**Arabidopsis thaliana At4g09040, Uncharacterized protein AT4g09040 [AT4G09040]**

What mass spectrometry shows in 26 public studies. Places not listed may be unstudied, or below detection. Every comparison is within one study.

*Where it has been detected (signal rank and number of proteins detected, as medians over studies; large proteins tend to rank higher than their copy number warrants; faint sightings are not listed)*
- seedling: rank 940 of 3800 (9 studies, middle half 890 to 1200)
- whole plant: rank 1100 of 4500 (4 studies, 880 to 1400)
- rosette: rank 850 of 2500 (1 study)
- leaf: rank 1200 of 3000 (7 studies, 600 to 1400)
- shoot: rank 1900 of 5000 (2 studies, 980 to 2800)
- seedling (Arabidopsis thaliana with Actinacidiphila cocklensis): rank 1300 of 2400 (1 study)
- seedling (Arabidopsis thaliana with Actinacidiphila bryophytorum): rank 1400 of 2400 (1 study)
- leaf epidermis: rank 1800 of 3700 (1 study)
- leaf epidermis (Arabidopsis thaliana with Fusarium graminearum): rank 2000 of 3600 (1 study)

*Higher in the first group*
- cold (5 °C, 7 days) at low light vs 20 °C at standard light, both with dexamethasone, in leaves of hydroponically grown Arabidopsis thaliana plants carrying dexamethasone-inducible Agrobacterium ipt (DEX:IPT): 3.3-fold
- cold (5 °C, 7 days) in the dark vs 20 °C at standard light, both with dexamethasone, in leaves of hydroponically grown Arabidopsis thaliana plants carrying dexamethasone-inducible Agrobacterium ipt (DEX:IPT): 2.4-fold
- 48 h white light vs 0 h (etiolated), in whole seedlings of Arabidopsis thaliana Col-0 grown 3 days in the dark: 1.7-fold (n=3)
- 72 h white light vs 0 h (etiolated), in whole seedlings of Arabidopsis thaliana Col-0 grown 3 days in the dark: 1.8-fold (n=3)
- 96 h white light vs 0 h (etiolated), in whole seedlings of Arabidopsis thaliana Col-0 grown 3 days in the dark: 1.6-fold (n=3)
- bpg2-2 mutant vs wild type, in 3-day-old Arabidopsis thaliana seedlings: 1.7-fold (n=3)

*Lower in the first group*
- pNHP1 line vs wild type, in leaves of 28-day-old Arabidopsis thaliana plants: 2.2-fold (n=3)
- pNHP2 line vs wild type, in leaves of 28-day-old Arabidopsis thaliana plants: 2.5-fold (n=3)
- 150 mM NaCl for 2 days vs untreated, in Col-0, in seedlings of Arabidopsis thaliana Col-0: 2.3-fold (n=3)
- nitrogen starvation vs control with nitrogen, in Arabidopsis thaliana Col-0 plants: 6.3-fold (n=4)
- carbon starvation vs control with carbon, in atg5 knockout, in Arabidopsis thaliana plants: 2.6-fold (n=4)
- nitrogen starvation vs control with nitrogen, in atg5 knockout, in Arabidopsis thaliana plants: 13-fold (n=4)
- carbon starvation vs control with carbon, in atg7 knockout, in Arabidopsis thaliana plants: 2.4-fold (n=4); this study has 3 more such comparisons

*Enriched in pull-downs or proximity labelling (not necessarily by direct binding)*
- AtGRP7 RNA-bait pull-down vs empty beads, in pull-downs with beads from nucleoplasmic protein extract of Arabidopsis thaliana: 2.9-fold (n=4)